Title: Small extracellular vesicle proteins from healthy human blood plasma

Small extracellular vesicles were isolated from blood plasma of healthy donors by ultrafiltration followed by size exclusion chromatography, and their proteins were measured with isobaric-tag mass spectrometry. These donors served as controls in a study of liquid biopsy for medulloblastoma, a malignant childhood brain tumour.

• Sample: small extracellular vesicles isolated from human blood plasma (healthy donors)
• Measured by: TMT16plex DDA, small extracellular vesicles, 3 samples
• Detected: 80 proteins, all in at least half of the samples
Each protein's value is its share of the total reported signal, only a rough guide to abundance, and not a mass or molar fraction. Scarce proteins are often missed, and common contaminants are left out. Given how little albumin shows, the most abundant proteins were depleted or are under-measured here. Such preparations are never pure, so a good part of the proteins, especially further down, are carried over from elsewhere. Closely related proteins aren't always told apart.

gene_name,protein,abundance (%),usual_location
APOB,Apolipoprotein B-100,27,
A2M,Alpha-2-macroglobulin,13,secreted
FGG,Fibrinogen gamma chain,7.4,
FN1,Fibronectin,5.1,secreted and extracellular space
HP,Haptoglobin,3.7,secreted
CFH,Complement factor H,2.7,secreted
IGHG1,Ig gamma-1 chain C region,2.3,
IGHM,Ig mu chain C region,1.8,
CD5L,CD5 antigen-like,1.3,secreted and cytoplasm
ITIH2,Inter-alpha-trypsin inhibitor heavy chain H2,1.3,secreted
C1R,Complement C1r subcomponent,1.2,
IGKC,Ig kappa chain C region,1.1,
IGLC3,Immunoglobulin lambda constant 3,1.1,secreted and cell membrane
C5,Complement C5,0.92,secreted and target cell membrane
SERPING1,Plasma protease C1 inhibitor,0.9,
KNG1,Kininogen-1,0.88,secreted and extracellular space
C1QA,Complement C1q subcomponent subunit A,0.83,secreted and cell surface
IGLL5,Immunoglobulin lambda-like polypeptide 5,0.83,
IGHA1,Immunoglobulin heavy constant alpha 1,0.77,secreted and cell membrane
C1QC,Complement C1q subcomponent subunit C,0.65,secreted and cell surface
IGHG3,Ig gamma-3 chain C region,0.63,
CP,Ceruloplasmin,0.63,
PON1,Serum paraoxonase/arylesterase 1,0.61,secreted and extracellular space
PRG4,Proteoglycan 4,0.48,
FCGBP,IgGFc-binding protein,0.44,
IGHV3-72,Immunoglobulin heavy variable 3-72,0.41,secreted and cell membrane
B4E1Z4,Complement C2,0.41,
CFP,Properdin,0.41,secreted
IGLV3-21,Immunoglobulin lambda variable 3-21,0.36,secreted and cell membrane
LPA,Apolipoprotein(a),0.35,
APOL1,Apolipoprotein L1,0.34,secreted
SERPINA3,Alpha-1-antichymotrypsin,0.33,secreted
SERPIND1,Heparin cofactor 2,0.28,
IGHG4,Ig gamma-4 chain C region,0.28,
FCN3,Ficolin-3,0.25,secreted
CPN2,Carboxypeptidase N subunit 2,0.25,secreted
KLKB1,Plasma kallikrein,0.25,
C4BPB,C4b-binding protein beta chain,0.25,secreted
HRG,Histidine-rich glycoprotein,0.24,secreted
C1S,Complement C1s subcomponent,0.24,
F13A1,Coagulation factor XIII A chain,0.23,cytoplasm and secreted
APCS,Serum amyloid P-component,0.23,secreted
ATRN,Attractin,0.23,cell membrane and secreted
IGHG2,Ig gamma-2 chain C region,0.21,
HBA1,Hemoglobin subunit alpha,0.21,
FCN2,Ficolin-2,0.18,secreted
IGLV2-23,Immunoglobulin lambda variable 2-23,0.16,secreted and cell membrane
SAA2-SAA4,Protein SAA2-SAA4,0.16,
IGHV5-51,Immunoglobulin heavy variable 5-51,0.16,secreted and cell membrane
HPR,Haptoglobin-related protein,0.16,secreted
IGHV3-49,Protein IGHV3-49,0.16,
VWF,von Willebrand factor,0.14,secreted and extracellular space
AFM,Afamin,0.13,secreted
RELN,Reelin,0.11,
IGKV1-5,Immunoglobulin kappa variable 1-5,0.11,secreted and cell membrane
FBLN1,Fibulin-1,0.11,secreted and extracellular space
C6,Complement component C6,0.11,secreted and target cell membrane
PZP,Pregnancy zone protein,0.1,secreted
PIGR,Polymeric immunoglobulin receptor,0.097,cell membrane and secreted
SELENOP,Selenoprotein P,0.094,secreted
APOD,Apolipoprotein D,0.093,
C4A,Complement C4-A,0.09,
MASP1,Mannan-binding lectin serine protease 1,0.079,secreted
MBL2,Mannose-binding protein C,0.079,secreted
IGHV1-2,Immunoglobulin heavy variable 1-2,0.076,secreted and cell membrane
C8B,Complement component C8 beta chain,0.071,
LDHB,L-lactate dehydrogenase,0.066,
ANXA6,Annexin A6,0.063,cytoplasm and melanosome
CFHR1,Complement factor H-related protein 1,0.06,
SDCBP,Syntenin-1,0.049,cell junction and focal adhesion
PI16,Peptidase inhibitor 16,0.049,secreted
C1QB,Complement C1q subcomponent subunit B,0.041,
A1BG,Alpha-1B-glycoprotein,0.037,
COMP,Cartilage oligomeric matrix protein,0.033,
SERPINA7,Thyroxine-binding globulin,0.032,secreted
ACTN4,Alpha-actinin-4,0.026,nucleus and cytoplasm
FLOT2,Flotillin-2,0.024,
CALR,Calreticulin,0.018,
CNDP1,Beta-Ala-His dipeptidase,0.018,
NRXN3,Neurexin-3-beta,0.012,

The leading proteins are apolipoprotein B-100, alpha-2-macroglobulin, fibrinogen, haptoglobin, immunoglobulins and many complement factors. Lipoprotein particles and large plasma protein complexes overlap in size with small vesicles and co-elute with them, so much of this list reflects co-isolated plasma material rather than vesicle cargo alone.